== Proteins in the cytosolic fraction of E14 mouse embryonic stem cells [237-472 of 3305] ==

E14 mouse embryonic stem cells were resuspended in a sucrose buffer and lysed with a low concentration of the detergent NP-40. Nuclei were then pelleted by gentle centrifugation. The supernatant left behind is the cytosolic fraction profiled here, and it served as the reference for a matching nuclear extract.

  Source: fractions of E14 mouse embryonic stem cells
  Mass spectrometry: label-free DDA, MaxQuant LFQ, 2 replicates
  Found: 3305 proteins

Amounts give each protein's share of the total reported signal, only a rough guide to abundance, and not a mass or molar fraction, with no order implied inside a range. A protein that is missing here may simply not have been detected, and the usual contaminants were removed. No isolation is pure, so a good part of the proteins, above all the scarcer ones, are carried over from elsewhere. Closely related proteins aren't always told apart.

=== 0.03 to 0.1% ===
  Aco2 – Aconitate hydratase, mitochondrial	annotated in: mitochondrion
  Actr3 – Actin-related protein 3	annotated in: cytoplasm and cytoskeleton
  Adsl – Adenylosuccinate lyase
  Adss2 – Adenylosuccinate synthetase isozyme 2	annotated in: cytoplasm and mitochondrion
  Ahsa1 – Activator of 90 kDa heat shock protein ATPase homolog 1	annotated in: cytoplasm and cytosol
  Aimp1 – Aminoacyl tRNA synthase complex-interacting multifunctional protein 1	annotated in: nucleus and cytoplasm
  Ak2 – Adenylate kinase 2, mitochondrial	annotated in: mitochondrion
  Aldh2 – Aldehyde dehydrogenase, mitochondrial	annotated in: mitochondrion
  Aldh9a1 – 4-trimethylaminobutyraldehyde dehydrogenase	annotated in: cytoplasm and cytosol
  Anp32a – Acidic leucine-rich nuclear phosphoprotein 32 family member A	annotated in: nucleus and cytoplasm
  Anp32b – Acidic leucine-rich nuclear phosphoprotein 32 family member B	annotated in: nucleus
  Anxa6 – Annexin A6	annotated in: cytoplasm and melanosome
  Ap2b1 – AP-2 complex subunit beta	annotated in: cell membrane and membrane
  Aprt – Adenine phosphoribosyltransferase	annotated in: cytoplasm
  Arf5 – ADP-ribosylation factor 5	annotated in: Golgi and cytoplasm
  Atox1 – Copper transport protein ATOX1
  Atp1a1 – Sodium/potassium-transporting ATPase subunit alpha-1	annotated in: cell membrane and basolateral cell membrane
  Atp2a2 – Sarcoplasmic/endoplasmic reticulum calcium ATPase 2	annotated in: endoplasmic reticulum and sarcoplasmic reticulum membrane
  Atp6v1a – V-type proton ATPase catalytic subunit A	annotated in: cytoplasm and cytosol
  Atxn10 – Ataxin-10	annotated in: cytoplasm and perinuclear region
  Blmh – Bleomycin hydrolase	annotated in: cytoplasm and cytoplasmic granule
  Btf3 – Transcription factor BTF3	annotated in: cytoplasm and nucleus
  Ca2 – Carbonic anhydrase 2	annotated in: cytoplasm and cell membrane
  Cap1 – Adenylyl cyclase-associated protein 1	annotated in: cell membrane
  Caprin1 – Caprin-1	annotated in: cytoplasm and cytoplasmic ribonucleoprotein granule
  Capzb – F-actin-capping protein subunit beta	annotated in: cytoplasm and cytoskeleton
  Cars1 – Cysteine--tRNA ligase, cytoplasmic	annotated in: cytoplasm
  Cdc37 – Hsp90 co-chaperone Cdc37	annotated in: cytoplasm
  Cnbp – CCHC-type zinc finger nucleic acid binding protein	annotated in: nucleus and cytoplasm
  Copa – Coatomer subunit alpha	annotated in: cytoplasm and Golgi
  Cs – Citrate synthase, mitochondrial	annotated in: mitochondrion
  Csnk2a1 – Casein kinase II subunit alpha	annotated in: nucleus
  Ctbp2 – C-terminal-binding protein 2	annotated in: nucleus and synapse
  Ctnna1 – Catenin alpha-1	annotated in: cytoplasm and cytoskeleton
  Ctps1 – CTP synthase 1	annotated in: cytoplasm and cytosol
  Cul4b – Cullin-4B	annotated in: cytoplasm and nucleus
  Dars1 – Aspartate--tRNA ligase, cytoplasmic	annotated in: cytoplasm
  Ddx1 – ATP-dependent RNA helicase DDX1	annotated in: nucleus and cytoplasm
  Dhx15 – ATP-dependent RNA helicase DHX15	annotated in: nucleus and nucleolus
  Dhx9 – ATP-dependent RNA helicase A	annotated in: nucleus and nucleoplasm
  Dnajc7 – DnaJ homolog subfamily C member 7	annotated in: cytoplasm and nucleus
  Dpp3 – Dipeptidyl peptidase 3	annotated in: cytoplasm and cytosol
  Dstn – Destrin
  Eftud2 – 116 kDa U5 small nuclear ribonucleoprotein component	annotated in: nucleus
  Ehd1 – EH domain-containing protein 1	annotated in: recycling endosome membrane and early endosome membrane
  Eif2a – Eukaryotic translation initiation factor 2A
  Eif2s2 – Eukaryotic translation initiation factor 2 subunit 2	annotated in: cytoplasm and cytosol
  Eif3d – Eukaryotic translation initiation factor 3 subunit D	annotated in: cytoplasm
  Eif3e – Eukaryotic translation initiation factor 3 subunit E	annotated in: cytoplasm and nucleus
  Eif3f – Eukaryotic translation initiation factor 3 subunit F	annotated in: cytoplasm
  Eif3g – Eukaryotic translation initiation factor 3 subunit G	annotated in: cytoplasm and nucleus
  Eif3i – Eukaryotic translation initiation factor 3 subunit I	annotated in: cytoplasm
  Eif3l – Eukaryotic translation initiation factor 3 subunit L	annotated in: cytoplasm
  Eif4a3 – Eukaryotic initiation factor 4A-III	annotated in: nucleus and cytoplasm
  Eif4b – Eukaryotic translation initiation factor 4B
  Eif4g1 – Eukaryotic translation initiation factor 4 gamma 1	annotated in: cytoplasm and nucleus
  Eif4h – Eukaryotic translation initiation factor 4H	annotated in: cytoplasm and perinuclear region
  Etf1 – Eukaryotic peptide chain release factor subunit 1	annotated in: cytoplasm
  Ezr – Ezrin	annotated in: apical cell membrane and cell projection
  Farsb – Phenylalanine--tRNA ligase beta subunit	annotated in: cytoplasm
  Fau – Small ribosomal subunit protein eS30
  Fdps – Farnesyl pyrophosphate synthase	annotated in: cytoplasm
  Fkbp3 – Peptidyl-prolyl cis-trans isomerase FKBP3	annotated in: nucleus
  Fscn1 – Fascin	annotated in: cytoplasm and cytosol
  Fubp1 – Far upstream element-binding protein 1	annotated in: nucleus
  Fus – RNA-binding protein FUS	annotated in: nucleus
  Fxr1 – RNA-binding protein FXR1	annotated in: cytoplasm and cytoplasmic ribonucleoprotein granule
  Galk1 – Galactokinase
  Ganab – Neutral alpha-glucosidase AB	annotated in: endoplasmic reticulum and Golgi
  Gcn1 – Stalled ribosome sensor GCN1	annotated in: cytoplasm
  Gemin5 – Gem-associated protein 5	annotated in: nucleus and nucleoplasm
  Gldc – Glycine dehydrogenase (decarboxylating), mitochondrial	annotated in: mitochondrion
  Glo1 – Lactoylglutathione lyase
  Glrx3 – Glutaredoxin-3	annotated in: cytoplasm and cytosol
  Gmps – GMP synthase [glutamine-hydrolyzing]	annotated in: cytoplasm and cytosol
  Gspt1 – Eukaryotic peptide chain release factor GTP-binding subunit ERF3A
  Gsta4 – Glutathione S-transferase A4	annotated in: cytoplasm
  Gstp1/Gstp2 – Glutathione S-transferase P 1	annotated in: cytoplasm and mitochondrion
  H3c2 – Histone H3.2	annotated in: nucleus and chromosome
  Hat1 – Histone acetyltransferase type B catalytic subunit	annotated in: nucleus and mitochondrion
  Hdgf – Hepatoma-derived growth factor	annotated in: nucleus and cytoplasm
  Hint1 – Adenosine 5'-monophosphoramidase HINT1	annotated in: cytoplasm and nucleus
  Hist2h2aa1/H2ac20 – Histone H2A type 2-A	annotated in: nucleus and chromosome
  Hk2 – Hexokinase-2	annotated in: mitochondrion and cytoplasm
  Hmgb2 – High mobility group protein B2	annotated in: nucleus and chromosome
  Hnrnpa0 – Heterogeneous nuclear ribonucleoprotein A0	annotated in: nucleus
  Hnrnpc – Heterogeneous nuclear ribonucleoproteins C1/C2	annotated in: nucleus
  Hnrnpd – Heterogeneous nuclear ribonucleoprotein D0	annotated in: nucleus and cytoplasm
  Hnrnpl – Heterogeneous nuclear ribonucleoprotein L	annotated in: nucleus and nucleoplasm
  Hnrnpm – Heterogeneous nuclear ribonucleoprotein M	annotated in: nucleus
  Huwe1 – E3 ubiquitin-protein ligase HUWE1	annotated in: cytoplasm and nucleus
  Hyou1 – Hypoxia up-regulated protein 1	annotated in: endoplasmic reticulum
  Iars1 – Isoleucine--tRNA ligase, cytoplasmic	annotated in: cytoplasm and cytosol
  Idh3a – Isocitrate dehydrogenase [NAD] subunit alpha, mitochondrial	annotated in: mitochondrion
  Ipo7 – Importin-7	annotated in: cytoplasm and nucleus
  Iqgap1 – Ras GTPase-activating-like protein IQGAP1	annotated in: cell membrane and nucleus
  Khsrp – Far upstream element-binding protein 2	annotated in: nucleus and cytoplasm
  L1td1 – LINE-1 type transposase domain-containing protein 1
  Larp1 – La-related protein 1	annotated in: cytoplasm and cytoplasmic granule
  Lgals1 – Galectin-1	annotated in: secreted and extracellular space
  Lig1 – DNA ligase 1	annotated in: nucleus
  Lrpprc – Leucine-rich PPR motif-containing protein, mitochondrial	annotated in: mitochondrion and nucleus
  Lrrc59 – Leucine-rich repeat-containing protein 59	annotated in: microsome membrane and endoplasmic reticulum
  Macf1 – Microtubule-actin cross-linking factor 1, isoforms 1/2/3/4	annotated in: cytoplasm and cytoskeleton
  Mapk1 – Mitogen-activated protein kinase 1	annotated in: cytoplasm and cytoskeleton
  Mars1 – Methionine--tRNA ligase, cytoplasmic	annotated in: cytoplasm and cytosol
  Matr3 – Matrin-3	annotated in: nucleus
  Mcm2 – DNA replication licensing factor MCM2	annotated in: nucleus and chromosome
  Mcm4 – DNA replication licensing factor MCM4	annotated in: nucleus and chromosome
  Naa15 – N-alpha-acetyltransferase 15, NatA auxiliary subunit	annotated in: cytoplasm and nucleus
  Nedd4 – E3 ubiquitin-protein ligase NEDD4	annotated in: cytoplasm and nucleus
  Nmt1 – Glycylpeptide N-tetradecanoyltransferase 1	annotated in: cytoplasm and cytosol
  Nono – Non-POU domain-containing octamer-binding protein	annotated in: nucleus and nucleolus
  Npepps – Puromycin-sensitive aminopeptidase	annotated in: cytoplasm and cytosol
  Nsfl1c – NSFL1 cofactor p47	annotated in: nucleus and Golgi
  Nsun2 – RNA cytosine C(5)-methyltransferase NSUN2	annotated in: nucleus and nucleolus
  Park7 – Parkinson disease protein 7 homolog	annotated in: cell membrane and cytoplasm
  Parp1 – Poly [ADP-ribose] polymerase 1	annotated in: chromosome and nucleus
  Pdia4 – Protein disulfide-isomerase A4	annotated in: endoplasmic reticulum and melanosome
  Pelp1 – Proline-, glutamic acid- and leucine-rich protein 1	annotated in: nucleus and nucleolus
  Pfkl – ATP-dependent 6-phosphofructokinase, liver type	annotated in: cytoplasm
  Pgd – 6-phosphogluconate dehydrogenase, decarboxylating	annotated in: cytoplasm
  Phb1 – Prohibitin 1	annotated in: mitochondrion and nucleus
  Phgdh – D-3-phosphoglycerate dehydrogenase
  Plaa – Phospholipase A-2-activating protein	annotated in: nucleus and cytoplasm
  Pnp – Purine nucleoside phosphorylase	annotated in: cytoplasm
  Ppp1ca – Serine/threonine-protein phosphatase PP1-alpha catalytic subunit	annotated in: cytoplasm and nucleus
  Ppp2ca – Serine/threonine-protein phosphatase 2A catalytic subunit alpha isoform	annotated in: cytoplasm and nucleus
  Prdx2 – Peroxiredoxin-2	annotated in: cytoplasm
  Prmt5 – Protein arginine N-methyltransferase 5	annotated in: cytoplasm and nucleus
  Prpf19 – Pre-mRNA-processing factor 19	annotated in: nucleus and nucleoplasm
  Prps1 – Ribose-phosphate pyrophosphokinase 1
  Psma1 – Proteasome subunit alpha type-1	annotated in: cytoplasm and nucleus
  Psma2 – Proteasome subunit alpha type-2	annotated in: cytoplasm and nucleus
  Psma3 – Proteasome subunit alpha type-3	annotated in: cytoplasm and nucleus
  Psma4 – Proteasome subunit alpha type-4	annotated in: cytoplasm and nucleus
  Psma5 – Proteasome subunit alpha type-5	annotated in: cytoplasm and nucleus
  Psma6 – Proteasome subunit alpha type-6	annotated in: cytoplasm and nucleus
  Psma7 – Proteasome subunit alpha type-7	annotated in: cytoplasm and nucleus
  Psmb1 – Proteasome subunit beta type-1	annotated in: cytoplasm and nucleus
  Psmb2 – Proteasome subunit beta type-2	annotated in: cytoplasm and nucleus
  Psmb3 – Proteasome subunit beta type-3	annotated in: cytoplasm and nucleus
  Psmb5 – Proteasome subunit beta type-5	annotated in: cytoplasm and nucleus
  Psmb6 – Proteasome subunit beta type-6	annotated in: cytoplasm and nucleus
  Psmc1 – 26S proteasome regulatory subunit 4	annotated in: cytoplasm and nucleus
  Psmc2 – 26S proteasome regulatory subunit 7	annotated in: cytoplasm
  Psmc3 – 26S proteasome regulatory subunit 6A	annotated in: cytoplasm and nucleus
  Psmc4 – 26S proteasome regulatory subunit 6B	annotated in: cytoplasm and nucleus
  Psmc5 – 26S proteasome regulatory subunit 8	annotated in: cytoplasm and nucleus
  Psmc6 – 26S proteasome regulatory subunit 10B	annotated in: cytoplasm and nucleus
  Psmd12 – 26S proteasome non-ATPase regulatory subunit 12
  Psmd13 – 26S proteasome non-ATPase regulatory subunit 13
  Psmd14 – 26S proteasome non-ATPase regulatory subunit 14
  Psmd3 – 26S proteasome non-ATPase regulatory subunit 3
  Psmd4 – 26S proteasome non-ATPase regulatory subunit 4
  Psmd6 – 26S proteasome non-ATPase regulatory subunit 6
  Psmd7 – 26S proteasome non-ATPase regulatory subunit 7
  Ptges3 – Prostaglandin E synthase 3	annotated in: cytoplasm
  Qars1 – Glutamine--tRNA ligase	annotated in: cytoplasm and cytosol
  Rab1a – Ras-related protein Rab-1A	annotated in: Golgi and endoplasmic reticulum
  Rad23b – UV excision repair protein RAD23 homolog B	annotated in: nucleus and cytoplasm
  Ranbp2 – E3 SUMO-protein ligase RanBP2	annotated in: nucleus and nuclear pore complex
  Rangap1 – Ran GTPase-activating protein 1	annotated in: cytoplasm and nucleus
  Rbbp7 – Histone-binding protein RBBP7	annotated in: nucleus
  Rcc2 – Protein RCC2	annotated in: nucleus and nucleolus
  Rhoa – Transforming protein RhoA	annotated in: cell membrane and cytoplasm
  Rpl13a – Large ribosomal subunit protein uL13	annotated in: cytoplasm
  Rpl19 – Large ribosomal subunit protein eL19	annotated in: cytoplasm
  Rpl21 – Large ribosomal subunit protein eL21	annotated in: cytoplasm and cytosol
  Rpl22 – Large ribosomal subunit protein eL22	annotated in: cytoplasm
  Rpl24 – Large ribosomal subunit protein eL24	annotated in: cytoplasm
  Rpl26 – Large ribosomal subunit protein uL24	annotated in: cytoplasm
  Rpl32 – Large ribosomal subunit protein eL32	annotated in: cytoplasm
  Rpl35 – Large ribosomal subunit protein uL29	annotated in: cytoplasm
  Rpl35a – Large ribosomal subunit protein eL33	annotated in: cytoplasm
  Rpl36a – Large ribosomal subunit protein eL42	annotated in: cytoplasm
  Rpl38 – Large ribosomal subunit protein eL38	annotated in: cytoplasm
  Rps15 – Small ribosomal subunit protein uS19	annotated in: cytoplasm
  Rps21 – Small ribosomal subunit protein eS21	annotated in: cytoplasm and cytosol
  Rps23 – Small ribosomal subunit protein uS12	annotated in: cytoplasm and cytosol
  Rps24 – Small ribosomal subunit protein eS24	annotated in: cytoplasm and nucleus
  Rps26 – Small ribosomal subunit protein eS26	annotated in: cytoplasm and cytosol
  Rps27 – Small ribosomal subunit protein eS27	annotated in: cytoplasm and nucleus
  Rps28 – Small ribosomal subunit protein eS28	annotated in: cytoplasm and cytosol
  Rrm1 – Ribonucleoside-diphosphate reductase large subunit	annotated in: cytoplasm
  Rtcb – RNA-splicing ligase RtcB homolog	annotated in: nucleus and cytoplasm
  Rtn4 – Reticulon-4	annotated in: endoplasmic reticulum and cell membrane
  Ruvbl1 – RuvB-like 1	annotated in: nucleus and nucleoplasm
  Ruvbl2 – RuvB-like 2	annotated in: nucleus and nucleoplasm
  Serpinh1 – Serpin H1	annotated in: endoplasmic reticulum
  Sf3a1 – Splicing factor 3A subunit 1	annotated in: nucleus
  Sf3b1 – Splicing factor 3B subunit 1	annotated in: nucleus
  Sf3b3 – Splicing factor 3B subunit 3	annotated in: nucleus
  Sfn – 14-3-3 protein sigma	annotated in: cytoplasm and nucleus
  Shmt2 – Serine hydroxymethyltransferase, mitochondrial	annotated in: mitochondrion and cytoplasm
  Snd1 – Staphylococcal nuclease domain-containing protein 1	annotated in: cytoplasm and nucleus
  Snrnp200 – U5 small nuclear ribonucleoprotein 200 kDa helicase	annotated in: nucleus
  Sptbn1 – Spectrin beta chain, non-erythrocytic 1	annotated in: cytoplasm and cytoskeleton
  Srm – Spermidine synthase
  Ssb – Lupus La protein homolog	annotated in: nucleus
  St13 – Hsc70-interacting protein	annotated in: cytoplasm
  Stmn1 – Stathmin	annotated in: cytoplasm and cytoskeleton
  Strap – Serine-threonine kinase receptor-associated protein	annotated in: cytoplasm and nucleus
  Sugt1 – Protein SGT1 homolog	annotated in: cytoplasm and nucleus
  Sumo2 – Small ubiquitin-related modifier 2	annotated in: nucleus and pml body
  Supt16h – FACT complex subunit SPT16	annotated in: nucleus and chromosome
  Syncrip – Heterogeneous nuclear ribonucleoprotein Q	annotated in: nucleus and nucleoplasm
  Tagln2 – Transgelin-2
  Tars1 – Threonine--tRNA ligase 1, cytoplasmic	annotated in: cytoplasm
  Tcea1 – Transcription elongation factor A protein 1	annotated in: nucleus
  Tcof1 – Treacle protein	annotated in: nucleus and nucleolus
  Tdh – L-threonine 3-dehydrogenase, mitochondrial	annotated in: mitochondrion
  Thop1 – Thimet oligopeptidase	annotated in: cytoplasm
  Tnpo1 – Transportin-1	annotated in: cytoplasm and nucleus
  Top2a – DNA topoisomerase 2-alpha	annotated in: cytoplasm and nucleus
  Tpm3 – Tropomyosin alpha-3 chain	annotated in: cytoplasm and cytoskeleton
  Tpr – Nucleoprotein TPR	annotated in: nucleus and nuclear pore complex
  Trap1 – Heat shock protein 75 kDa, mitochondrial	annotated in: mitochondrion
  Tufm – Elongation factor Tu, mitochondrial	annotated in: mitochondrion
  Txn – Thioredoxin	annotated in: nucleus and cytoplasm
  Ube2d3/Ube2d2 – Ubiquitin-conjugating enzyme E2 D3	annotated in: cell membrane and endosome membrane
  Ube2n – Ubiquitin-conjugating enzyme E2 N	annotated in: nucleus and cytoplasm
  Umps – Uridine 5'-monophosphate synthase
  Upf1 – Regulator of nonsense transcripts 1	annotated in: cytoplasm and p-body
  Usp14 – Ubiquitin carboxyl-terminal hydrolase 14	annotated in: cytoplasm and cell membrane
  Usp5 – Ubiquitin carboxyl-terminal hydrolase 5	annotated in: cytoplasm and stress granule
  Usp7 – Ubiquitin carboxyl-terminal hydrolase 7	annotated in: nucleus and cytoplasm
  Usp9x – Ubiquitin carboxyl-terminal hydrolase 9X	annotated in: cytoplasm and cytosol
  Vars1 – Valine--tRNA ligase
  Vcl – Vinculin	annotated in: cell membrane and cell junction
  Wdr1 – WD repeat-containing protein 1	annotated in: cytoplasm and cytoskeleton
  Yars1 – Tyrosine--tRNA ligase, cytoplasmic	annotated in: cytoplasm and nucleus
  Ybx1 – Y-box-binding protein 1	annotated in: cytoplasm and nucleus
  Ybx3 – Y-box-binding protein 3	annotated in: cytoplasm and nucleus
  Ywhab – 14-3-3 protein beta/alpha	annotated in: cytoplasm and melanosome
  Ywhah – 14-3-3 protein eta	annotated in: cytoplasm